## Golgi membrane protein 1 (GOLM1) in Canis lupus

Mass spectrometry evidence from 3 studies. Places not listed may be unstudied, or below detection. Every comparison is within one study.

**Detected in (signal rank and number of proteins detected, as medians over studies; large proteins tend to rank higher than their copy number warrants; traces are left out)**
• cerebrospinal fluid | rank 180 of 1000 (1 study)

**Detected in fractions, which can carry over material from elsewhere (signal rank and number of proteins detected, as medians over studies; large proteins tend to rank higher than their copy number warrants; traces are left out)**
• cerebrospinal fluid, SEC fraction 5 | rank 96 of 1200 (1 study)
• cerebrospinal fluid, SEC fraction 4 | rank 100 of 1100 (1 study)
• cerebrospinal fluid, depleted of abundant proteins | rank 190 of 1100 (1 study)
• adipose-derived mesenchymal stem cells, culture medium | rank 190 of 770 (1 study)
• MDCK cells, extracellular vesicles | rank 210 of 780 (1 study)

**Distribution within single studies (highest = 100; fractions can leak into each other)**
• fractions of cerebrospinal fluid: SEC fraction 5 100, SEC fraction 4 86, whole 44, depleted of abundant proteins 32, down to extracellular vesicles 11

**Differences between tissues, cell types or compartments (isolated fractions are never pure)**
• SEC fraction 3 (EV-enriched) vs intact CSF, in pooled cerebrospinal fluid from dogs: 3.9-fold lower (n=3)
• SEC fraction 3 vs SEC fraction 4, in pooled cerebrospinal fluid from dogs: 9.6-fold lower (n=3)
• SEC fraction 3 vs SEC fraction 5, in pooled cerebrospinal fluid from dogs: 11-fold lower (n=3)